Plasmodium falciparum PF3D7_0716100, Protein SDA1, putative

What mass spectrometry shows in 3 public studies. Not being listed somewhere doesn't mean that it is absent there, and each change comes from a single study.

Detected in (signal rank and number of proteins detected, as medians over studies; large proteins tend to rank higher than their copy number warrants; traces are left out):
  cultured cells [rank 1800 of 3800 (2 studies, 1200 to 2500)]
  gametocytes [rank 2400 of 4300 (1 study)]
  asexual blood stage (Plasmodium falciparum with Homo sapiens) [rank 3900 of 5900 (1 study)]